## Whole-body proteome of Euscelidius variegatus leafhoppers after acquiring Flavescence dorée phytoplasma

Phytoplasmas are wall-less bacteria that live in the phloem of plants. Sap-feeding leafhoppers acquire them and carry them in a persistent, propagative way, meaning the bacteria multiply inside the insect before they can be passed on. Here, late-stage Euscelidius variegatus nymphs fed for a week on broad bean plants infected with the Flavescence dorée phytoplasma (Candidatus Phytoplasma vitis), then spent four weeks on healthy oat plants before whole insects were pooled and analysed. Proteins were identified against a database combining the insect's own predicted proteins, those of its bacterial symbionts and the phytoplasma, and the proteome of the related leafhopper Macrosteles quadrilineatus.

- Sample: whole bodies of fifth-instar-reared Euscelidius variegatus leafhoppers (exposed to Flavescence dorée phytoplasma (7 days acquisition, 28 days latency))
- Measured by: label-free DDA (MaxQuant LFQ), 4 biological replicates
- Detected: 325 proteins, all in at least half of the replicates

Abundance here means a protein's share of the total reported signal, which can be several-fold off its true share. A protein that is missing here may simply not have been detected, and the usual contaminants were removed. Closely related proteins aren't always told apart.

- actin, muscle (XP_054265873.1) | 7.6%
- ATP synthase subunit beta, mitochondrial (Eva_tig00009982_pilon.g58022) | 4%
- elongation factor 1-alpha (Eva_occam_tig00209342_pilon.g59383) | 3.4%
- ADP,ATP carrier protein 1-like (Eva_GFTU01009830.1.g10139) | 2.8%
- probable citrate synthase 2, mitochondrial (Eva_GFTU01014062.1.g13850) | 2.8%
- tubulin alpha-1 chain (XP_054272840.1) | 2.4%
- ATP synthase subunit alpha, mitochondrial (Eva_GFTU01011708.1.g11932) | 2.3%
- 4-hydroxybutyrate coenzyme A transferase (Eva_GFTU01015884.1.g15229) | 1.7%
- delta-1-pyrroline-5-carboxylate synthase isoform X1 (Eva_GFTU01005095.1.g5516) | 1.3%
- tubulin beta-1 chain (XP_054289392.1) | 1.3%
- actin-5C (XP_054281663.1) | 1.2%
- V-type proton ATPase subunit E-like (Eva_GFTU01013738.1.g13600) | 1.2%
- cytochrome c-2 (Eva_occam_tig00046296_pilon.g43596) | 1%
- histone H2B (Eva_tig00005631_pilon.g34517) | 0.96%
- tropomyosin isoform X8 (XP_054286129.1) | 0.88%
- glutamine synthetase 2 cytoplasmic (Eva_GFTU01010354.1.g10640) | 0.83%
- heat shock protein 60A (Eva_GFTU01017272.1.g16250) | 0.8%
- arginine kinase isoform X5 (XP_054269672.1) | 0.8%
- V-type proton ATPase subunit B (Eva_GFTU01005479.1.g5885) | 0.75%
- calmodulin (XP_054270203.1) | 0.71%
- troponin T isoform X2 (XP_054262394.1) | 0.7%
- 60S acidic ribosomal protein P2 (Eva_tig00037571_pilon.g158814) | 0.69%
- enolase isoform X2 (Eva_GFTU01011114.1.g11383) | 0.66%
- 40S ribosomal protein S3-A-like (XP_054262381.1) | 0.66%
- isocitrate dehydrogenase (Eva_GFTU01000288.1.g336) | 0.66%
- adenylate kinase isoenzyme 1 isoform X4 (Eva_GFTU01008717.1.g9013) | 0.66%
- glycerol-3-phosphate dehydrogenase (Eva_GFTU01003058.1.g3517) | 0.66%
- endoplasmic reticulum chaperone BiP (Eva_occam_tig00036006_pilon.g39796) | 0.64%
- 60S ribosomal protein L4 (Eva_GFTU01015123.1.g14655) | 0.63%
- 60S acidic ribosomal protein P1-like (Eva_occam_tig00211807_pilon.g67962) | 0.63%
- peptidyl-prolyl cis-trans isomerase (Eva_GFTU01007676.1.g7981) | 0.62%
- phosphate carrier protein, mitochondrial-like (Eva_GFTU01003354.1.g3792) | 0.62%
- malate dehydrogenase, cytoplasmic-like (Eva_GFTU01017195.1.g16216) | 0.62%
- 1,4-alpha-glucan-branching enzyme (Eva_GFTU01015143.1.g14668) | 0.61%
- transaldolase-like (Eva_GFTU01000871.1.g1137) | 0.6%
- dihydrolipoyl dehydrogenase, mitochondrial-like isoform X1 (Eva_GFTU01014624.1.g14275) | 0.59%
- V-type proton ATPase catalytic subunit A (Eva_GFTU01006265.1.g6640) | 0.59%
- glycogen phosphorylase (Eva_GFTU01009436.1.g9759) | 0.58%
- uncharacterized protein LOC129004071 (Eva_GFTU01003897.1.g4392) | 0.58%
- phosphoglycerate mutase 2 (Eva_GFTU01013741.1.g13603) | 0.57%
- RNA-binding protein squid isoform X6 (Eva_GFTU01014199.1.g13941) | 0.57%
- mitochondrial-processing peptidase subunit beta (Eva_GFTU01017732.1.g16493) | 0.56%
- heat shock 70 kDa protein cognate 4 isoform X2 (Eva_GFTU01015102.1.g14641) | 0.54%
- histone H4 (Eva_tig00015086_pilon.g83106) | 0.54%
- 60S ribosomal protein L12 (Eva_GFTU01006772.1.g7108) | 0.53%
- 40S ribosomal protein S7 (XP_054276215.1) | 0.52%
- 2-oxoglutarate dehydrogenase complex component E1 isoform X2 (Eva_GFTU01000297.1.g348) | 0.52%
- glycerol-3-phosphate dehydrogenase, mitochondrial-like isoform X1 (Eva_GFTU01006237.1.g6610) | 0.49%
- isocitrate dehydrogenase (Eva_GFTU01007752.1.g8056) | 0.48%
- uncharacterized protein LOC128998436 (Eva_tig00005251_pilon.g32710) | 0.47%
- tropomyosin-1-like isoform X2 (Eva_GFTU01003612.1.g4107) | 0.47%
- 60S acidic ribosomal protein P0 (Eva_GFTU01003203.1.g3659) | 0.46%
- 40S ribosomal protein S10-like (Eva_GFTU01017164.1.g16198) | 0.46%
- superoxide dismutase (Eva_GFTU01014382.1.g14081) | 0.46%
- heat shock protein 83 (Eva_GFTU01006182.1.g6557) | 0.43%
- tubulin alpha-1 chain-like (XP_054283689.1) | 0.43%
- 2-iminobutanoate/2-iminopropanoate deaminase-like isoform X2 (Eva_GFTU01009309.1.g9636) | 0.42%
- glycogen [starch] synthase-like (Eva_GFTU01001828.1.g2387) | 0.42%
- alpha-crystallin B chain (Eva_GFTU01014864.1.g14458) | 0.4%
- tubulin alpha-1 chain-like (XP_054274170.1) | 0.4%
- V-type proton ATPase subunit C (Eva_GFTU01015261.1.g14761) | 0.4%
- 40S ribosomal protein S16 (Eva_GFTU01014713.1.g14339) | 0.4%
- 40S ribosomal protein S18 (Eva_tig00139476_pilon.g269298) | 0.39%
- isocitrate dehydrogenase (Eva_GFTU01008705.1.g9002) | 0.38%
- 60S ribosomal protein L7 (Eva_GFTU01013681.1.g13568) | 0.38%
- ATP synthase subunit gamma, mitochondrial (Eva_GFTU01017468.1.g16344) | 0.37%
- cofilin/actin-depolymerizing factor homolog isoform X2 (Eva_GFTU01000231.1.g256) | 0.37%
- 60S ribosomal protein L18a-like (XP_054290605.1) | 0.36%
- 40S ribosomal protein S2 (XP_054267657.1) | 0.36%
- muscle-specific protein 20-like (Eva_GFTU01001114.1.g1436) | 0.36%
- 40S ribosomal protein S17 (Eva_GFTU01014012.1.g13807) | 0.36%
- aspartate aminotransferase, mitochondrial isoform X2 (Eva_GFTU01013346.1.g13374) | 0.35%
- 40S ribosomal protein S25 (XP_054258195.1) | 0.35%
- alanine aminotransferase 1-like (Eva_GFTU01015465.1.g14922) | 0.34%
- phosphoglucomutase-like (Eva_GFTU01015726.1.g15105) | 0.34%
- 40S ribosomal protein S28 (XP_054287390.1) | 0.32%
- 60S ribosomal protein L27a (Eva_GFTU01013557.1.g13496) | 0.32%
- moesin/ezrin/radixin homolog 1 isoform X3 (Eva_GFTU01013888.1.g13710) | 0.32%
- cytochrome c oxidase subunit NDUFA4 (Eva_TRINITY_DN114683_c0_g1_i1.g3559) | 0.32%
- 6-phosphogluconate dehydrogenase, decarboxylating-like (Eva_TRINITY_DN96950_c0_g1_i1.g2655) | 0.31%
- guanine nucleotide-binding protein subunit beta-like protein (Eva_GFTU01011156.1.g11415) | 0.31%
- short-chain specific acyl-CoA dehydrogenase, mitochondrial-like (XP_054280167.1) | 0.31%
- succinate--CoA ligase (Eva_GFTU01004977.1.g5403) | 0.31%
- glutamate dehydrogenase, mitochondrial-like (XP_054268780.1) | 0.31%
- 40S ribosomal protein S3a (Eva_GFTU01015173.1.g14693) | 0.3%
- 40S ribosomal protein S12-like (Eva_GFTU01017382.1.g16304) | 0.3%
- 60S ribosomal protein L19-like (Eva_GFTU01017271.1.g16249) | 0.29%
- medium-chain specific acyl-CoA dehydrogenase, mitochondrial isoform X5 (Eva_GFTU01007537.1.g7831) | 0.29%
- 40S ribosomal protein S4 (Eva_GFTU01013273.1.g13320) | 0.29%
- 40S ribosomal protein S6-like (XP_054288538.1) | 0.29%
- cytochrome b-c1 complex subunit 8 (Eva_GFTU01013833.1.g13669) | 0.29%
- eukaryotic initiation factor 4A-I-like (Eva_occam_tig00032738_pilon.g37871) | 0.29%
- V-type proton ATPase subunit G (Eva_GFTU01006731.1.g7072) | 0.28%
- T-complex protein 1 subunit delta (Eva_GFTU01000189.1.g209) | 0.28%
- UTP--glucose-1-phosphate uridylyltransferase isoform X3 (Eva_GFTU01002939.1.g3400) | 0.28%
- troponin I isoform X11 (Eva_GFTU01010239.1.g10533) | 0.28%
- uncharacterized protein LOC128987076 (Eva_GFTU01007065.1.g7386) | 0.28%, found in 2 of 4
- polyubiquitin-C-like (Eva_Contig1468.g236) | 0.28%
- tol-Pal system protein TolA isoform X2 (Eva_GFTU01013358.1.g13381) | 0.27%
- alpha-actinin, sarcomeric isoform X1 (Eva_GFTU01003019.1.g3479) | 0.27%
- 60S ribosomal protein L8 (Eva_GFTU01010101.1.g10393) | 0.27%
- succinate dehydrogenase [ubiquinone] flavoprotein subunit, mitochondrial-like (Eva_GFTU01016374.1.g15594) | 0.27%
- adenylosuccinate synthetase (Eva_GFTU01004780.1.g5229) | 0.26%
- pyruvate dehydrogenase E1 component subunit beta, mitochondrial-like (Eva_GFTU01013484.1.g13449) | 0.26%
- 60S ribosomal protein L28-like (Eva_GFTU01006075.1.g6455) | 0.26%
- 60S ribosomal protein L13-like (Eva_GFTU01003356.1.g3794) | 0.25%
- uncharacterized protein LOC128983462 (Eva_GFTU01007207.1.g7521) | 0.25%
- 40S ribosomal protein S8 (XP_054271868.1) | 0.25%
- elongation factor 1-gamma-like isoform X2 (XP_054261229.1) | 0.25%
- probable aminopeptidase NPEPL1 (Eva_GFTU01014007.1.g13806) | 0.25%
- fumarate hydratase, mitochondrial-like (Eva_GFTU01006283.1.g6658) | 0.25%
- muscle LIM protein Mlp84B isoform X2 (Eva_occam_tig00208659_pilon.g55171) | 0.25%
- 60S ribosomal protein L10a (Eva_GFTU01015680.1.g15071) | 0.25%
- 40S ribosomal protein S9 (Eva_occam_tig00030474_pilon.g36199) | 0.25%
- 40S ribosomal protein S13 (Eva_GFTU01017755.1.g16512) | 0.25%
- 60S ribosomal protein L18 (Eva_GFTU01002393.1.g2899) | 0.25%
- profilin (XP_054284893.1) | 0.25%
- isocitrate dehydrogenase (Eva_occam_tig00025813_pilon.g31994) | 0.24%
- succinate--CoA ligase (Eva_GFTU01017377.1.g16299) | 0.24%
- sodium/potassium-transporting ATPase subunit alpha isoform X8 (Eva_GFTU01010510.1.g10786) | 0.24%
- 60S ribosomal protein L5 (Eva_occam_tig00000620_pilon.g2087) | 0.24%
- transcriptional regulatory protein AlgP isoform X2 (Eva_GFTU01007989.1.g8274) | 0.24%
- cytochrome P450 4g15-like (Eva_GFTU01008729.1.g9025) | 0.23%
- 60S ribosomal protein L21 (Eva_GFTU01015725.1.g15104) | 0.23%
- 60S ribosomal protein L13a (Eva_GFTU01015621.1.g15029) | 0.23%
- four and a half LIM domains protein 2 isoform X6 (XP_054261789.1) | 0.23%
- 40S ribosomal protein S26 (XP_054266647.1) | 0.23%
- adenosylhomocysteinase-like (Eva_GFTU01014228.1.g13963) | 0.22%
- 40S ribosomal protein S14 (XP_054267359.1) | 0.22%
- 60S ribosomal protein L31 isoform X1 (Eva_GFTU01017199.1.g16220) | 0.22%
- heat shock 70 kDa protein cognate 5 (Eva_GFTU01013751.1.g13609) | 0.22%
- 60S ribosomal protein L30 (XP_054271343.1) | 0.22%
- electron transfer flavoprotein subunit beta-like isoform X3 (Eva_GFTU01006266.1.g6641) | 0.22%
- 60S ribosomal protein L11 (XP_054267532.1) | 0.22%
- NADH dehydrogenase [ubiquinone] flavoprotein 1, mitochondrial (Eva_GFTU01016464.1.g15664) | 0.21%
- proteasome subunit alpha type-6-like (XP_054272432.1) | 0.21%
- 60S ribosomal protein L22 (Eva_GFTU01004402.1.g4878) | 0.21%
- 40S ribosomal protein S15Aa (Eva_GFTU01015488.1.g14941) | 0.21%
- 40S ribosomal protein S23 (XP_054275104.1) | 0.21%
- 60S ribosomal protein L17 (XP_054288649.1) | 0.21%
- transitional endoplasmic reticulum ATPase TER94 (Eva_GFTU01014075.1.g13859) | 0.21%
- peroxiredoxin-1-like isoform X2 (Eva_TRINITY_DN880_c0_g1_i1.g2869) | 0.21%
- annexin B9 isoform X2 (Eva_GFTU01003862.1.g4352) | 0.2%
- 60S ribosomal protein L35a (XP_054273428.1) | 0.2%
- endoplasmin-like (Eva_GFTU01009671.1.g9992) | 0.2%
- 60S ribosomal protein L7a-like (Eva_occam_tig00007332_pilon.g10839) | 0.2%
- 40S ribosomal protein S19-like (Eva_occam_tig00209424_pilon.g59791) | 0.2%
- 60S ribosomal protein L10 (XP_054269720.1) | 0.19%
- nucleoplasmin-like protein ANO39 (Eva_GFTU01017021.1.g16085) | 0.19%
- polyadenylate-binding protein 4-like (Eva_GFTU01015390.1.g14857) | 0.19%
- calcium-transporting ATPase sarcoplasmic/endoplasmic reticulum type isoform X2 (XP_054287357.1) | 0.19%, found in 3 of 4
- 40S ribosomal protein S11-like isoform X2 (XP_054278513.1) | 0.19%
- proline dehydrogenase 1, mitochondrial-like isoform X2 (Eva_GFTU01013927.1.g13746) | 0.18%
- 40S ribosomal protein S5 (Eva_GFTU01005483.1.g5888) | 0.18%
- 60S ribosomal protein L15-like (Eva_GFTU01010080.1.g10374) | 0.18%
- Y-box factor homolog isoform X2 (Eva_GFTU01004400.1.g4877) | 0.18%
- 60S ribosomal protein L3 (XP_054282503.1) | 0.17%
- ADP-ribosylation factor 1 (Eva_GFTU01013430.1.g13423) | 0.17%
- T-complex protein 1 subunit beta (XP_054264254.1) | 0.17%
- apolipophorins-like (XP_054290361.1) | 0.17%, found in 3 of 4
- translocon-associated protein subunit delta (XP_054265171.1) | 0.17%
- alpha-crystallin A chain-like (Eva_occam_tig00025901_pilon.g32064) | 0.16%
- 60S ribosomal protein L9 (Eva_GFTU01012806.1.g13023) | 0.16%
- 40S ribosomal protein S27 (Eva_TRINITY_DN442_c0_g1_i1.g1486) | 0.16%
- GTP-binding nuclear protein Ran (Eva_GFTU01011713.1.g11937) | 0.16%
- trimeric intracellular cation channel type 1B.1-like (XP_054278822.1) | 0.15%
- nascent polypeptide-associated complex subunit alpha isoform X2 (XP_054258344.1) | 0.15%
- uncharacterized protein LOC129005168 (Eva_tig00012932_pilon.g72245) | 0.15%
- ATP-dependent RNA helicase me31b isoform X2 (XP_054261483.1) | 0.15%
- kynurenine aminotransferase (Eva_GFTU01006686.1.g7033) | 0.15%
- glycine--tRNA ligase (Eva_GFTU01002894.1.g3360) | 0.14%
- putative tricarboxylate transport protein, mitochondrial (Eva_GFTU01006170.1.g6547) | 0.14%
- ras-related protein Rab-1A (Eva_GFTU01006628.1.g6985) | 0.14%
- importin-5 isoform X2 (Eva_GFTU01014024.1.g13819) | 0.14%, found in 3 of 4
- EH domain-containing protein 3 isoform X4 (Eva_GFTU01000889.1.g1156) | 0.14%
- synaptic vesicle membrane protein VAT-1 homolog-like (Eva_GFTU01000714.1.g951) | 0.14%
- NADH-quinone oxidoreductase subunit B 2-like (Eva_GFTU01014326.1.g14040) | 0.14%
- peptidoglycan-recognition protein 2-like (Eva_occam_tig00023986_pilon.g30209) | 0.14%
- probable pyruvate dehydrogenase E1 component subunit alpha, mitochondrial isoform X2 (Eva_GFTU01009348.1.g9668) | 0.14%
- uncharacterized protein LOC128998765 isoform X2 (Eva_TRINITY_DN22402_c0_g1_i2.g2835) | 0.14%
- T-complex protein 1 subunit eta (XP_054261469.1) | 0.14%
- GTP-binding protein SAR1b-like (Eva_GFTU01017889.1.g16579) | 0.14%
- filamin-A isoform X3 (Eva_GFTU01001102.1.g1425) | 0.14%
- pyrroline-5-carboxylate reductase 3 (Eva_GFTU01015051.1.g14601) | 0.13%
- adenylate kinase (Eva_GFTU01017061.1.g16119) | 0.13%
- methanethiol oxidase-like (Eva_GFTU01016901.1.g15987) | 0.13%
- proteasome subunit alpha type-1-like (Eva_GFTU01003246.1.g3693) | 0.13%
- proteasome subunit alpha type-4-like (Eva_GFTU01013728.1.g13595) | 0.13%
- receptor expression-enhancing protein 5-like isoform X2 (Eva_occam_tig00011312_pilon.g16334) | 0.13%
- 26S proteasome non-ATPase regulatory subunit 7 (Eva_GFTU01005684.1.g6091) | 0.13%
- 40S ribosomal protein S24 isoform X2 (XP_054263020.1) | 0.13%, found in 3 of 4
- alcohol dehydrogenase class-3 (Eva_GFTU01008339.1.g8619) | 0.12%
- nucleosome assembly protein 1-like 1 (Eva_GFTU01009214.1.g9536) | 0.12%, found in 3 of 4
- probable maleylacetoacetate isomerase 2 (Eva_GFTU01003694.1.g4183) | 0.12%
- C-factor-like isoform X2 (Eva_GFTU01017677.1.g16464) | 0.12%
- T-complex protein 1 subunit epsilon (Eva_GFTU01009349.1.g9669) | 0.12%
- cAMP-dependent protein kinase type I regulatory subunit isoform X2 (Eva_GFTU01016938.1.g16014) | 0.11%
- endocuticle structural glycoprotein ABD-5-like (XP_054263314.1) | 0.11%
- V-type proton ATPase subunit D (Eva_GFTU01002773.1.g3254) | 0.11%
- rab GDP dissociation inhibitor alpha (Eva_occam_tig00211293_pilon.g66585) | 0.11%
- cAMP-dependent protein kinase type II regulatory subunit (Eva_GFTU01003588.1.g4086) | 0.11%
- hexamerin-like (XP_054266541.1) | 0.11%
- chloride intracellular channel exc-4-like isoform X2 (Eva_occam_tig00027400_pilon.g33624) | 0.11%
- 26S proteasome non-ATPase regulatory subunit 2 (Eva_GFTU01006644.1.g6998) | 0.11%
- T-complex protein 1 subunit gamma-like (Eva_GFTU01001711.1.g2271) | 0.11%
- failed axon connections-like isoform X2 (Eva_GFTU01014756.1.g14380) | 0.11%
- acyl-protein thioesterase 1-like (Eva_GFTU01006016.1.g6405) | 0.11%
- heterogeneous nuclear ribonucleoprotein A1, A2/B1 homolog (Eva_GFTU01016942.1.g16018) | 0.1%, found in 3 of 4
- cAMP-dependent protein kinase catalytic subunit 1 (XP_054290597.1) | 0.1%
- V-type proton ATPase subunit H isoform X2 (XP_054267523.1) | 0.099%
- short/branched chain specific acyl-CoA dehydrogenase, mitochondrial (Eva_GFTU01004375.1.g4855) | 0.098%
- uncharacterized protein ZK1073.1 isoform X4 (Eva_GFTU01012287.1.g12524) | 0.098%
- proteasome subunit alpha type-2 (XP_054257988.1) | 0.098%
- bifunctional purine biosynthesis protein ATIC (Eva_GFTU01017444.1.g16332) | 0.097%, found in 3 of 4
- protein SET-like (Eva_occam_tig00013293_pilon.g18575) | 0.095%
- troponin C, isoallergen Bla g 6.0201-like, partial (Eva_GFTU01006756.1.g7095) | 0.094%
- synaptopodin-2 isoform X4 (Eva_occam_tig00014666_pilon.g20258) | 0.094%
- RNA-binding protein lark-like isoform X2 (Eva_tig00023372_pilon.g119258) | 0.093%
- tubulin beta chain-like (XP_054270230.1) | 0.092%
- stress-induced-phosphoprotein 1 isoform X2 (Eva_GFTU01003355.1.g3793) | 0.091%
- dihydropyrimidinase-like isoform X1 (Eva_GFTU01006101.1.g6478) | 0.09%
- four and a half LIM domains protein 2 isoform X7 (Eva_GFTU01007148.1.g7463) | 0.089%, found in 3 of 4
- prohibitin-2-like isoform X3 (Eva_tig00038163_pilon.g159896) | 0.088%
- uncharacterized protein LOC128983935 (Eva_GFTU01006204.1.g6582) | 0.087%
- flightin-like (Eva_occam_tig00219459_pilon.g84953) | 0.086%, found in 3 of 4
- eukaryotic translation initiation factor 3 subunit L-like (Eva_GFTU01005252.1.g5670) | 0.085%
- proteasome subunit alpha type-3 (XP_054264366.1) | 0.084%
- heterogeneous nuclear ribonucleoprotein Q-like isoform X1 (XP_054265509.1) | 0.084%
- rho GDP-dissociation inhibitor 1 (Eva_tig00140982_pilon.g275571) | 0.084%
- protein lethal(2)essential for life-like (Eva_GFTU01014637.1.g14284) | 0.083%
- obg-like ATPase 1 (Eva_GFTU01003762.1.g4250) | 0.083%
- NADH dehydrogenase [ubiquinone] 1 beta subcomplex subunit 9-like (Eva_tig00010980_pilon.g62954) | 0.083%
- eukaryotic translation initiation factor 3 subunit I (Eva_GFTU01003630.1.g4119) | 0.081%
- 60S ribosomal protein L26 (Eva_GFTU01006749.1.g7090) | 0.08%
- thioredoxin, mitochondrial-like (XP_054286714.1) | 0.08%
- protein transport protein Sec61 subunit alpha (XP_054263921.1) | 0.079%
- histone H2A.V (XP_054258752.1) | 0.078%, found in 3 of 4
- T-complex protein 1 subunit theta (Eva_GFTU01010041.1.g10338) | 0.078%
- ATP-dependent 6-phosphofructokinase isoform X4 (Eva_GFTU01016670.1.g15814) | 0.075%, found in 3 of 4
- 26S proteasome regulatory subunit 8 (XP_054288172.1) | 0.075%
- actin-interacting protein 1-like isoform X1 (Eva_GFTU01005419.1.g5832) | 0.074%
- macro domain-containing protein RSc0334-like isoform X2 (Eva_GFTU01016695.1.g15832) | 0.073%
- phosphatidylinositol-binding clathrin assembly protein LAP isoform X1 (XP_054270302.1) | 0.072%
- ATP-dependent RNA helicase WM6 (Eva_GFTU01015134.1.g14660) | 0.072%
- fatty acyl-CoA reductase wat-like (Eva_tig00139797_pilon.g270698) | 0.071%, found in 3 of 4
- 26S proteasome regulatory subunit 6B (XP_054262192.1) | 0.07%
- 26S proteasome regulatory subunit 6A-B (XP_054277533.1) | 0.068%
- uncharacterized protein LOC128995255 (Eva_GFTU01012158.1.g12398) | 0.067%
- tropomyosin-1, isoforms 33/34-like isoform X2 (Eva_GFTU01004258.1.g4727) | 0.067%
- muscle LIM protein 1 isoform X3 (XP_054261367.1) | 0.066%
- carbonic anhydrase-like (Eva_GFTU01015483.1.g14935) | 0.066%
- insulin-like growth factor 2 mRNA-binding protein 1 isoform X8 (Eva_GFTU01004643.1.g5098) | 0.066%
- proliferation-associated protein 2G4-like (Eva_GFTU01006775.1.g7109) | 0.066%
- NADH dehydrogenase [ubiquinone] 1 alpha subcomplex subunit 13-like (Eva_GFTU01016061.1.g15355) | 0.066%, found in 3 of 4
- basigin isoform X2 (Eva_GFTU01001844.1.g2401) | 0.065%
- cytoplasmic aconitate hydratase-like (Eva_GFTU01013924.1.g13744) | 0.064%
- probable nuclear transport factor 2 isoform X2 (Eva_GFTU01014201.1.g13943) | 0.064%, found in 3 of 4
- neuromodulin-like (Eva_GFTU01006117.1.g6492) | 0.063%
- eukaryotic translation initiation factor 3 subunit B-like (Eva_tig00136872_pilon.g255959) | 0.062%
- 28 kDa heat- and acid-stable phosphoprotein-like (Eva_GFTU01003014.1.g3474) | 0.061%
- neither inactivation nor afterpotential protein C isoform X3 (Eva_GFTU01000672.1.g899) | 0.061%
- peroxisomal multifunctional enzyme type 2 (Eva_GFTU01005859.1.g6250) | 0.061%, found in 3 of 4
- putative aminopeptidase W07G4.4 (Eva_GFTU01014837.1.g14440) | 0.058%
- proteasome subunit beta type-2-like (XP_054278178.1) | 0.058%, found in 3 of 4
- 40S ribosomal protein S21 (Eva_GFTU01011709.1.g11933) | 0.057%
- succinate dehydrogenase [ubiquinone] iron-sulfur subunit, mitochondrial-like (Eva_GFTU01013852.1.g13682) | 0.057%
- heat shock 70 kDa protein 4 (Eva_GFTU01013552.1.g13491) | 0.056%
- coatomer subunit gamma-like (Eva_occam_tig00213037_pilon.g71255) | 0.056%
- succinyl-CoA:3-ketoacid coenzyme A transferase 1, mitochondrial (Eva_occam_tig00214747_pilon.g75705) | 0.055%
- myosin heavy chain, non-muscle isoform X6 (Eva_occam_tig00222041_pilon.g88473) | 0.055%
- eukaryotic peptide chain release factor subunit 1 isoform X1 (Eva_tig00020537_pilon.g107914) | 0.055%, found in 2 of 4
- glutamate--cysteine ligase (Eva_GFTU01003585.1.g4082) | 0.054%, found in 3 of 4
- NADH dehydrogenase [ubiquinone] 1 alpha subcomplex subunit 10, mitochondrial (Eva_GFTU01016392.1.g15608) | 0.054%, found in 2 of 4
- ubiquitin-conjugating enzyme E2 N (Eva_GFTU01010107.1.g10399) | 0.051%
- 26S proteasome non-ATPase regulatory subunit 1-like (Eva_GFTU01010571.1.g10843) | 0.051%
- proteasome subunit beta type-1 (Eva_occam_tig00219867_pilon.g85559) | 0.049%
- paramyosin, long form (Eva_GFTU01001046.1.g1341) | 0.048%
- ryanodine receptor isoform X1 (XP_054285011.1) | 0.048%
- alanine--tRNA ligase, cytoplasmic (Eva_GFTU01002612.1.g3095) | 0.048%
- spermine synthase-like isoform X3 (Eva_GFTU01011903.1.g12131) | 0.047%, found in 3 of 4
- lysosomal alpha-glucosidase-like (Eva_GFTU01005721.1.g6122) | 0.045%
- N-acetylneuraminate lyase-like (Eva_GFTU01013685.1.g13571) | 0.045%, found in 3 of 4
- ras-like GTP-binding protein Rho1 (XP_054280419.1) | 0.044%, found in 3 of 4
- uncharacterized protein LOC128988028 isoform X2 (Eva_GFTU01003654.1.g4143) | 0.044%
- tubulin beta chain-like (XP_054277283.1) | 0.044%
- sarcosine dehydrogenase, mitochondrial (Eva_GFTU01000111.1.g132) | 0.043%, found in 3 of 4
- twitchin isoform X1 (XP_054280954.1) | 0.042%
- AP-2 complex subunit alpha-like (Eva_occam_tig00213804_pilon.g73402) | 0.04%, found in 3 of 4
- transcriptional activator protein Pur-beta isoform X4 (XP_054274444.1) | 0.038%
- myophilin (Eva_occam_tig00050554_pilon.g45054) | 0.038%
- myosin heavy chain, muscle isoform X15 (XP_054257740.1) | 0.037%
- endocuticle structural glycoprotein SgAbd-3-like (Eva_GFTU01012909.1.g13095) | 0.037%, found in 3 of 4
- hexokinase type 2 isoform X6 (Eva_tig00015681_pilon.g86178) | 0.036%
- importin subunit alpha-3-like (Eva_GFTU01001866.1.g2425) | 0.036%, found in 3 of 4
- myosin-2 essential light chain isoform X2 (XP_054280684.1) | 0.034%
- ras-related protein Rap1 (XP_054279879.1) | 0.033%
- eukaryotic translation initiation factor 4H-like (Eva_GFTU01014309.1.g14027) | 0.033%
- spectrin alpha chain-like isoform X1 (Eva_GFTU01005338.1.g5746) | 0.033%
- protein obstructor-E-like isoform X2 (Eva_GFTU01004236.1.g4706) | 0.033%
- tumor protein D54-like isoform X2 (Eva_occam_tig00221374_pilon.g87628) | 0.032%, found in 3 of 4
- NADH dehydrogenase [ubiquinone] 1 alpha subcomplex subunit 5 (Eva_GFTU01017344.1.g16288) | 0.03%, found in 3 of 4
- endocuticle structural glycoprotein SgAbd-4-like (Eva_GFTU01004480.1.g4935) | 0.029%
- V-type proton ATPase subunit F isoform X1 (Eva_GFTU01015203.1.g14713) | 0.027%
- serine/threonine-protein phosphatase 2B catalytic subunit 2-like isoform X5 (XP_054267829.1) | 0.027%
- uncharacterized protein LOC128994504 (Eva_occam_tig00080496_pilon.g49578) | 0.025%
- inosine-5-monophosphate dehydrogenase-like isoform X2 (Eva_GFTU01003231.1.g3682) | 0.025%, found in 3 of 4
- 26S proteasome regulatory subunit 10B (Eva_GFTU01017188.1.g16212) | 0.024%, found in 3 of 4
- eukaryotic peptide chain release factor GTP-binding subunit ERF3A-like (Eva_occam_tig00026435_pilon.g32684) | 0.024%, found in 2 of 4
- eukaryotic translation initiation factor 2 subunit 3-like isoform X3 (Eva_GFTU01000071.1.g86) | 0.023%, found in 2 of 4
- protein hu-li tai shao isoform X8 (Eva_occam_tig00217742_pilon.g81910) | 0.023%, found in 2 of 4
- protein yellow (Eva_GFTU01017319.1.g16275) | 0.02%, found in 2 of 4
- NADH dehydrogenase [ubiquinone] 1 beta subcomplex subunit 3-like (Eva_occam_tig00037805_pilon.g40559) | 0.02%, found in 3 of 4
- isatin hydrolase-like (Eva_occam_tig00005964_pilon.g9235) | 0.02%, found in 2 of 4
- pyruvate carboxylase, mitochondrial isoform X2 (Eva_GFTU01005773.1.g6173) | 0.019%
- platelet-activating factor acetylhydrolase IB subunit beta homolog (Eva_tig00131544_pilon.g218877) | 0.018%, found in 3 of 4
- uncharacterized protein LOC129001748 isoform X1 (Eva_GFTU01001010.1.g1293) | 0.018%, found in 2 of 4
- programmed cell death protein 4 (Eva_tig00132969_pilon.g231321) | 0.015%
- mitochondrial pyruvate carrier 1 (Eva_GFTU01007493.1.g7793) | 0.013%, found in 2 of 4
- C-1-tetrahydrofolate synthase, cytoplasmic isoform X2 (Eva_GFTU01006518.1.g6883) | 0.012%, found in 3 of 4
- dihydropteridine reductase isoform X2 (Eva_GFTU01009035.1.g9351) | 0.011%, found in 2 of 4
- mitochondrial enolase superfamily member 1-like isoform X2 (Eva_GFTU01004253.1.g4722) | 0.01%, found in 3 of 4
- galactose mutarotase-like isoform X3 (Eva_GFTU01016570.1.g15741) | 0.01%, found in 2 of 4
- 26S proteasome non-ATPase regulatory subunit 14 (Eva_GFTU01003474.1.g3900) | 0.0074%, found in 2 of 4
- ATP synthase-coupling factor 6, mitochondrial (Eva_GFTU01012786.1.g13011) | 0.0062%, found in 2 of 4
- programmed cell death 6-interacting protein isoform X2 (Eva_occam_tig00015334_pilon.g21015) | 0.0054%, found in 2 of 4

Muscle structural proteins and mitochondrial energy metabolism dominate the top of the list, including muscle actin, mitochondrial ATP synthase, citrate synthase and the ADP/ATP carrier, as expected for whole adult insects. Because each sample is a pool of whole bodies, proteins from the insect's gut and its resident bacteria are mixed in with those of the insect.